Proteins near the nucleoporin NPP-14 in adult Caenorhabditis elegans, by TurboID proximity labelling

NPP-14 is a C. elegans nucleoporin, the counterpart of vertebrate NUP214, which sits on the cytoplasmic face of the nuclear pore complex and takes part in mRNA export. Together with NPP-24 it helps anchor germ granules to the nuclear envelope in the germline. The endogenous npp-14 gene was fused to the biotin ligase TurboID, and biotinylated neighbours were captured on streptavidin from whole worms and compared with worms expressing free TurboID in the germline.

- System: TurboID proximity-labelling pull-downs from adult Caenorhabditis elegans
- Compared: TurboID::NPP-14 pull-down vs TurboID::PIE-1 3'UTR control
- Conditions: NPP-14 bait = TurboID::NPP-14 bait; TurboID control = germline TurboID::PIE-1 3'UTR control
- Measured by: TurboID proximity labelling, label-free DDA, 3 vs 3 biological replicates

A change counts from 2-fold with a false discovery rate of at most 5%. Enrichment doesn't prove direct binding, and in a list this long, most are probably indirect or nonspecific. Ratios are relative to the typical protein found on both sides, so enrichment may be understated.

Of 1954 proteins compared, 271 were enriched.

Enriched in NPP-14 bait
Symbol	Description	Factor	Same direction in
npp-11	Nuclear Pore complex Protein	170-fold	3/3
CELE_Y75B8A.25	RanBD1 domain-containing protein	90-fold	3/3
twf-2	TWinFilin actin binding protein homolog	86-fold	3/3
npp-1	Nup54 domain-containing protein	73-fold	3/3
imb-2	Importin N-terminal domain-containing protein	69-fold	3/3
npp-14	Nuclear pore complex protein 14	64-fold	3/3
npp-10	Nuclear pore complex protein Nup98-Nup96	62-fold	3/3
mlp-1	LIM zinc-binding domain-containing protein	51-fold	3/3
npp-19	Nucleoporin NUP35	41-fold	3/3
ostb-1	Dolichyl-diphosphooligosaccharide--protein glycosyltransferase 48 kDa subunit	41-fold	3/3
tap-1	TGF-beta-activated kinase 1 and MAP3K7-binding protein 1	40-fold	3/3
ptrn-1	Patronin (microtubule-binding protein) homolog	39-fold	3/3
CELE_ZK1055.7	Protein F37C4.5	38-fold	3/3
npp-5	Nuclear pore complex protein 5	34-fold	3/3
deb-1	Vinculin	34-fold	3/3
rae-1	mRNA export factor rae-1	34-fold	3/3
sec-31	WD_REPEATS_REGION domain-containing protein	31-fold	3/3
npp-20	Protein SEC13 homolog	25-fold	3/3
CELE_F55A12.5	Vezatin	23-fold	3/3
mak-2	MAP kinase-activated protein kinase mak-2	22-fold	3/3
ced-10	Ras-related protein ced-10	22-fold	3/3
adr-2	Double-stranded RNA-specific adenosine deaminase adr-2	21-fold	3/3
npp-18	Nucleoporin SEH1	21-fold	3/3
CELE_Y55F3BR.6	SHSP domain-containing protein	21-fold	3/3
fat-1	Omega-3 fatty acid desaturase fat-1	20-fold	3/3
ddx-19	RNA helicase	19-fold	3/3
nxt-1	NTF2-related export protein	19-fold	3/3
CELE_F40A3.6	Uncharacterized protein	19-fold	3/3
dlat-2	2-oxoacid_dh domain-containing protein	18-fold	3/3
alh-11	Aldedh domain-containing protein	17-fold	3/3
rskn-1	Ribosomal protein S6 kinase	17-fold	3/3
nxf-1	Nuclear RNA export factor 1	16-fold	3/3
npp-9	Nuclear Pore complex Protein	16-fold	3/3
sipa-1	Rap-GAP domain-containing protein	16-fold	3/3
sta-1	Signal transducer and activator of transcription 1	15-fold	3/3
CELE_Y92H12BM.1	WW domain-containing protein	15-fold	3/3
CELE_Y45F10B.13	Chitin-binding type-2 domain-containing protein	14-fold	3/3
CELE_F58A6.1	Delta(3,5)-Delta(2,4)-dienoyl-CoA isomerase, mitochondrial	12-fold	3/3
CELE_T13C2.6	EGF-like domain-containing protein	12-fold	3/3
npl-4.1	Nuclear protein localization protein 4 homolog 1	12-fold	3/3
npp-24	Protein npp-24	11-fold	3/3
npp-23	Nuclear Pore complex Protein	11-fold	3/3
daf-16	Forkhead box protein O	11-fold	3/3
acbp-3	Acyl-CoA-binding protein homolog 3	10-fold	3/3
adbp-1	Adr-2-binding protein 1	9.4-fold	3/3
F13E6.1	Uncharacterized protein F13E6.1	9.1-fold	3/3
npp-4	Nuclear Pore complex Protein	8.4-fold	3/3
cyc-2.1	Cytochrome c 2.1	8.4-fold	3/3
cps-6	Endonuclease G, mitochondrial	8.4-fold	3/3
ima-3	Importin subunit alpha-3	8.4-fold	3/3
CELE_T23G7.3	G-patch domain-containing protein	8.3-fold	3/3
cor-1	Coronin-like protein cor-1	8.3-fold	3/3
epi-1	Laminin alpha	8.2-fold	3/3
npp-27	C3HC-type domain-containing protein	7.8-fold	3/3
gln-2	Probable glutamine synthetase	7.8-fold	3/3
hprt-1	Hypoxanthine phosphoribosyltransferase	7.5-fold	3/3
npp-2	Nuclear pore complex protein Nup85	7.5-fold	3/3
F42H10.3	LIM and SH3 domain protein F42H10.3	7.3-fold	3/3
ivd-1	Isovaleryl-CoA dehydrogenase, mitochondrial	7.2-fold	3/3
CELE_F55C10.5	Protein phosphatase 1 regulatory subunit 14B	6.9-fold	3/3
cyn-3	Peptidyl-prolyl cis-trans isomerase 3	6.7-fold	3/3
daf-22	Non-specific lipid-transfer protein-like 2	6.6-fold	3/3
cdc-37	Hsp90 chaperone protein kinase-targeting subunit	6.5-fold	3/3
C39D10.8	DUF4440 domain-containing protein	6.4-fold	3/3
ran-2	Ran GTPase-activating protein 2	6.2-fold	3/3
rbbp-5	Retinoblastoma-binding protein homolog 5	5.9-fold	3/3
aakg-5	AMP-Activated protein Kinase Gamma subunit	5.7-fold	3/3
ufd-1	Ubiquitin fusion degradation protein 1 homolog	5.7-fold	3/3
CELE_T04C9.1	Rho GTPase-activating protein 26	5.5-fold	3/3
CELE_Y110A7A.15	Similarity	5.3-fold	3/3
ced-4	Cell death protein 4	5.3-fold	3/3
idh-1	Isocitrate dehydrogenase	5.3-fold	3/3
CELE_K02C4.3	USP domain-containing protein	5.3-fold	3/3
tth-1	Thymosin beta	5.2-fold	3/3
unc-22	Twitchin	5.2-fold	3/3
gldc-1	Glycine cleavage system P protein	5.1-fold	3/3
CELE_F56C9.6	ZM domain-containing protein	5.1-fold	3/3
CELE_Y11D7A.10	Transposase	5-fold	3/3
kin-18	Serine/threonine-protein kinase SULU	5-fold	3/3
acl-1	Putative 1-acyl-sn-glycerol-3-phosphate acyltransferase acl-1	5-fold	3/3
cand-1	Cullin-associated NEDD8-dissociated protein 1	4.9-fold	3/3
npp-15	Nuclear pore complex protein 15	4.9-fold	3/3
ubc-9	SUMO-conjugating enzyme UBC9	4.9-fold	3/3
CELE_T28C6.7	Kinesin motor domain-containing protein	4.8-fold	3/3
him-1	Structural maintenance of chromosomes protein 1	4.8-fold	3/3
cytb-5.1	Cytochrome b5 heme-binding domain-containing protein	4.8-fold	3/3
emb-8	NADPH--cytochrome P450 reductase	4.7-fold	3/3
acaa-2	ACetyl-CoA Acyltransferase 2 homolog	4.7-fold	3/3
apa-2	AP-2 complex subunit alpha	4.7-fold	3/3
aakb-2	AMPKBI domain-containing protein	4.6-fold	3/3
npp-16	Nuclear pore complex protein npp-16	4.5-fold	3/3
comt-4	Catechol-O-MethylTransferase family	4.5-fold	3/3
cel-1	mRNA-capping enzyme	4.5-fold	3/3
tppp-1	Tubulin polymerization-promoting protein homolog	4.5-fold	3/3
C13F10.7	CCHC-type domain-containing protein	4.4-fold	3/3
unc-25	Glutamic acid decarboxylase	4.2-fold	3/3
mct-6	MFS domain-containing protein	4.2-fold	2/2
chd-1	DNA helicase	4.2-fold	3/3
npp-3	Nuclear Pore complex Protein	4.2-fold	3/3
cysl-1	Cysteine synthase 1	4.1-fold	3/3
C07D8.6	Aldo_ket_red domain-containing protein	4.1-fold	3/3
C01A2.4	Charged multivesicular body protein 2b	4.1-fold	3/3
acer-1	Acetyl-CoA hydrolase	4.1-fold	3/3
puf-9	PUM-HD domain-containing protein	4-fold	3/3
ebp-1	Microtubule End Binding Protein	4-fold	3/3
glna-1	glutaminase	3.9-fold	3/3
T25B9.9	6-phosphogluconate dehydrogenase, decarboxylating	3.9-fold	3/3
akt-1	Serine/threonine-protein kinase akt-1	3.9-fold	3/3
pkc-2	Protein kinase C	3.9-fold	3/3
moma-1	MICOS complex subunit MIC27	3.9-fold	3/3
npp-13	Nuclear pore protein	3.8-fold	3/3
eppl-1	Ethanolamine-phosphate phospho-lyase homolog 1	3.8-fold	3/3
rps-21	Small ribosomal subunit protein eS21	3.8-fold	3/3
umps-1	Uridine 5'-monophosphate synthase	3.8-fold	3/3
CELE_F30F8.9	LETM1 domain-containing protein	3.7-fold	3/3
rpt-6	26S proteasome regulatory subunit 8	3.7-fold	3/3
dhs-11	DeHydrogenases, Short chain	3.7-fold	3/3
C29F5.1	START domain-containing protein	3.6-fold	3/3
CELE_F10E7.2	C2H2-type domain-containing protein	3.6-fold	3/3
rps-15	Small ribosomal subunit protein uS19	3.6-fold	3/3
imb-3	Importin N-terminal domain-containing protein	3.6-fold	3/3
rsd-2	RSD-2 domain-containing protein	3.6-fold	3/3
mip-1	Meg-3 Interacting Protein	3.6-fold	3/3
atg-18	Autophagy-related protein 18	3.6-fold	3/3
vha-9	Probable V-type proton ATPase subunit F	3.5-fold	3/3
rab-6.2	Rab-6.2	3.5-fold	3/3
ech-6	Probable enoyl-CoA hydratase, mitochondrial	3.5-fold	3/3
col-106	Col_cuticle_N domain-containing protein	3.5-fold	3/3
let-754	Adenylate kinase	3.5-fold	3/3
gtf-2e2	Transcription initiation factor IIE subunit beta	3.5-fold	3/3
CELE_Y46E12BL.2	NUC173 domain-containing protein	3.5-fold	3/3
gln-3	Glutamine synthetase	3.4-fold	3/3
oatr-1	Probable ornithine aminotransferase, mitochondrial	3.4-fold	3/3
fln-1	Calponin-homology (CH) domain-containing protein	3.4-fold	3/3
Q9U4E4	Yolk receptor RME-2	3.4-fold	3/3
sec-23	Protein transport protein SEC23	3.4-fold	3/3
teg-4	CPSF_A domain-containing protein	3.3-fold	3/3
cir-1	CBF1-interacting co-repressor CIR N-terminal domain-containing protein	3.3-fold	3/3
mdt-10	Mediator of RNA polymerase II transcription subunit 10	3.3-fold	3/3
ife-4	Eukaryotic translation initiation factor 4E-4	3.2-fold	3/3
pas-5	Proteasome subunit alpha type-5	3.2-fold	3/3
srgp-1	Rho-GAP domain-containing protein	3.2-fold	3/3
sec-24.1	Yeast SEC homolog	3.2-fold	3/3
uso-1	USO1 (Yeast transport protein) homolog	3.2-fold	2/2
ZK1098.4	Translation initiation factor eIF2B subunit alpha	3.2-fold	3/3
nra-4	Nicotinic receptor-associated protein 4	3.1-fold	3/3
sago-1	Piwi-like protein	3.1-fold	3/3
gakh-1	Protein kinase domain-containing protein	3.1-fold	3/3
snpc-3.2	snRNA-activating protein complex subunit 3	3.1-fold	3/3
cyn-7	Peptidyl-prolyl cis-trans isomerase 7	3.1-fold	3/3
ruvb-2	RuvB-like 2	3-fold	3/3
hpo-19	NADH-cytochrome b5 reductase	3-fold	3/3
pdhb-1	Pyruvate dehydrogenase E1 component subunit beta, mitochondrial	3-fold	3/3
ubq-2	Ubiquitin-ribosomal protein eL40 fusion protein	3-fold	3/3
imb-1	Importin N-terminal domain-containing protein	3-fold	3/3
gpd-1	Glyceraldehyde-3-phosphate dehydrogenase 1	3-fold	3/3
rps-27A	Ubiquitin-like protein 1-ribosomal protein eS31 fusion protein	2.9-fold	3/3
idha-1	Probable isocitrate dehydrogenase [NAD] subunit alpha, mitochondrial	2.9-fold	3/3
let-2	Collagen alpha-2(IV) chain	2.9-fold	3/3
mut-14	MUTator	2.9-fold	3/3
cogc-4	Conserved oligomeric Golgi complex subunit 4	2.9-fold	2/2
CELE_R186.3	Signal recognition particle receptor subunit beta	2.8-fold	3/3
hcp-2	HoloCentric chromosome binding Protein	2.8-fold	3/3
ivns-1	BTB domain-containing protein	2.8-fold	3/3
chc-1	Probable clathrin heavy chain 1	2.8-fold	3/3
kynu-1	Kynureninase	2.8-fold	3/3
npp-8	Nuclear Pore complex Protein	2.8-fold	3/3
arf-3	ADP-ribosylation factor	2.8-fold	3/3
CELE_Y38E10A.17	DUF3945 domain-containing protein	2.8-fold	3/3
srdh-1	threonine ammonia-lyase	2.7-fold	3/3
vps-24	Related to yeast Vacuolar Protein Sorting factor	2.7-fold	3/3
B0464.6	Uncharacterized protein B0464.6	2.7-fold	3/3
edc-4	FHA domain-containing protein	2.7-fold	3/3
fecl-1	FErroChelatase-Like	2.7-fold	3/3
csn-6	MPN domain-containing protein	2.7-fold	3/3
tag-273	LIM zinc-binding domain-containing protein	2.7-fold	3/3
dnc-1	Dynactin subunit 1	2.7-fold	3/3
hgrs-1	Hepatocyte growth factor-regulated tyrosine kinase substrate	2.6-fold	3/3
rpt-5	26S protease regulatory subunit 6A	2.6-fold	3/3
dnbp-1	SH3 domain-containing protein	2.6-fold	3/3
sams-3	Probable S-adenosylmethionine synthase 3	2.6-fold	3/3
smg-3	MIF4G domain-containing protein	2.6-fold	3/3
C27C12.3	Serine/threonine-protein kinase ATR	2.6-fold	3/3
CELE_R05D11.9	DEP domain-containing protein	2.6-fold	3/3
sars-1	Probable serine--tRNA ligase, cytoplasmic	2.6-fold	3/3
cpz-1	Cathepsin Z-1	2.5-fold	3/3
cra-1	N-terminal acetyltransferase B complex subunit NAA25 homolog	2.5-fold	3/3
pdha-1	Pyruvate dehydrogenase E1 component subunit alpha	2.5-fold	3/3
cash-1	Striatin domain-containing protein	2.5-fold	3/3
F25B5.6	Putative folylpolyglutamate synthase	2.5-fold	3/3
F37A4.1	Uncharacterized protein F37A4.1	2.5-fold	3/3
hars-1	Histidine--tRNA ligase	2.5-fold	3/3
F37A4.4	Ankyrin repeat-containing protein F37A4.4	2.5-fold	3/3
CELE_Y48E1B.3	Geranylgeranyl transferase type I subunit beta	2.4-fold	3/3
algn-5	Glyco_trans_2-like domain-containing protein	2.4-fold	3/3
ufd-3	Ubiquitin fusion degradation protein 3 homolog	2.4-fold	3/3
rml-1	UTP--glucose-1-phosphate uridylyltransferase	2.4-fold	3/3
C10C5.4	N-acyl-aliphatic-L-amino acid amidohydrolase	2.4-fold	3/3
elo-1	Long chain fatty acid elongase 1	2.4-fold	3/3
cct-5	T-complex protein 1 subunit epsilon	2.4-fold	3/3
patr-1	Protein PAT1 homolog 1	2.4-fold	3/3
ssna-1	Sjogren's Syndrome Nuclear Autoantigen	2.4-fold	3/3
CELE_F53H1.4	PHD-type domain-containing protein	2.4-fold	3/3
rack-1	Small ribosomal subunit protein RACK1	2.4-fold	3/3
mig-15	Serine/threonine-protein kinase mig-15	2.4-fold	3/3
rpn-9	26S proteasome non-ATPase regulatory subunit 13	2.4-fold	3/3
ZK1307.1	Uncharacterized protein ZK1307.1	2.4-fold	3/3
cct-1	T-complex protein 1 subunit alpha	2.4-fold	3/3
src-1	Tyrosine protein-kinase src-1	2.4-fold	3/3
pxf-1	Rap guanine nucleotide exchange factor	2.4-fold	3/3
kgb-1	GLH-binding kinase 1	2.4-fold	3/3
rpt-2	Probable 26S proteasome regulatory subunit 4	2.4-fold	3/3
unc-115	Actin-binding lim zn-finger protein limatin involved in axon guidance	2.3-fold	3/3
saps-1	Serine/threonine-protein phosphatase 6 regulatory subunit	2.3-fold	3/3
rbm-3.1	RRM domain-containing protein	2.3-fold	3/3
pygl-1	Alpha-1,4 glucan phosphorylase	2.3-fold	3/3
CELE_F21C10.9	N-acetyltransferase domain-containing protein	2.3-fold	3/3
rps-18	40S ribosomal protein S18	2.3-fold	3/3
ran-1	GTP-binding nuclear protein ran-1	2.3-fold	3/3
rskn-2	Ribosomal protein S6 kinase	2.3-fold	3/3
grld-1	Glutamate Receptor Level Decreased	2.3-fold	3/3
sdhb-1	Succinate dehydrogenase [ubiquinone] iron-sulfur subunit, mitochondrial	2.2-fold	3/3
ubh-4	Ubiquitin carboxyl-terminal hydrolase ubh-4	2.2-fold	3/3
CELE_Y62E10A.13	phosphoserine phosphatase	2.2-fold	3/3
CELE_Y82E9BR.19	F-box domain-containing protein	2.2-fold	3/3
srp-7	SERPIN domain-containing protein	2.2-fold	3/3
gdh-1	Glutamate dehydrogenase	2.2-fold	3/3
rpn-13	Proteasomal ubiquitin receptor ADRM1 homolog	2.2-fold	3/3
CELE_W09D10.1	Arf-GAP domain-containing protein	2.2-fold	3/3
rps-20	40S ribosomal protein S20	2.2-fold	3/3
CELE_T25G3.3	60S ribosomal export protein NMD3	2.2-fold	3/3
CELE_Y37E3.17	FAD dependent oxidoreductase	2.2-fold	3/3
rho-1	Ras-like GTP-binding protein rhoA	2.2-fold	3/3
txdc-9	Thioredoxin domain-containing protein 9	2.2-fold	3/3
eif-3.H	Eukaryotic translation initiation factor 3 subunit H	2.2-fold	3/3
CELE_F10G7.10	E3 ubiquitin-protein ligase	2.2-fold	3/3
unc-116	Kinesin heavy chain	2.2-fold	3/3
plk-2	Serine/threonine-protein kinase plk-2	2.2-fold	3/3
CELE_Y17G7B.12	RNA exonuclease 4	2.1-fold	3/3
eat-6	Sodium/potassium-transporting ATPase subunit alpha	2.1-fold	3/3
kin-2	cAMP-dependent protein kinase regulatory subunit	2.1-fold	3/3
C30G12.2	C-factor	2.1-fold	3/3
gpx-2	Glutathione peroxidase 2	2.1-fold	3/3
enpl-1	Endoplasmin homolog	2.1-fold	3/3
sec-16A.1	Protein transport protein sec-16A.1	2.1-fold	3/3
mip-2	Meg-3 Interacting Protein	2.1-fold	3/3
dhs-9	DeHydrogenases, Short chain	2.1-fold	2/2
comt-3	Catechol-O-MethylTransferase family	2.1-fold	3/3
set-27	protein-histidine N-methyltransferase	2.1-fold	3/3
fat-2	Delta(12) fatty acid desaturase fat-2	2.1-fold	3/3
mtm-1	Phosphatidylinositol-3,5-bisphosphate 3-phosphatase mtm-1	2.1-fold	3/3
CELE_F32A11.1	Mitochondrial import inner membrane translocase subunit Tim21	2.1-fold	3/3
rps-28	Small ribosomal subunit protein eS28	2.1-fold	3/3
dnj-12	DNaJ domain (Prokaryotic heat shock protein)	2.1-fold	3/3
aakg-2	AMP-Activated protein Kinase Gamma subunit	2-fold	3/3
hsp-4	Endoplasmic reticulum chaperone BiP homolog	2-fold	3/3
rpt-1	26S proteasome regulatory subunit 7	2-fold	3/3
txl-1	ThioredoXin-Like	2-fold	3/3
jmjc-1	Bifunctional lysine-specific demethylase and histidyl-hydroxylase NO66	2-fold	3/3
alx-1	Apoptosis-linked gene 2-interacting protein X 1	2-fold	3/3
acds-10	ACaD (ACAD, acyl-CoA Dehydrogenase) Sequence homolog	2-fold	3/3
unc-57	Endophilin-A homolog	2-fold	3/3
rab-7	Rab-7	2-fold	3/3
CELE_K10C2.8	DUF725 domain-containing protein	2-fold	3/3
air-1	Aurora kinase	2-fold	3/3
add-1	Adducin-related protein 1	2-fold	3/3
rpn-2	26S proteasome non-ATPase regulatory subunit 1	2-fold	3/3
sart-1	SNU (Yeast Small NUclear ribonucleoprotein associated) homolog	2-fold	3/3

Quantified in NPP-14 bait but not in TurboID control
Gene	Protein name	Replicates detected
CELE_R102.2	DUF4440 domain-containing protein	3/3
cpx-1	Putative complexin-1	3/3
CELE_T23B3.1	C2 tensin-type domain-containing protein	3/3

Many other nuclear pore subunits are strongly enriched, including NPP-11, NPP-1, NPP-10, NPP-19, NPP-5, NPP-2 and the SEC13 and SEH1 homologues, along with mRNA export factors RAE-1, DDX-19 and NXT-1 and the importin IMB-2. Because the tag is on the native gene and nuclear pores are present in every cell, somatic proteins such as vinculin (DEB-1) and the desaturase FAT-1 can also be labelled, whereas the comparison construct is expressed only in the germline.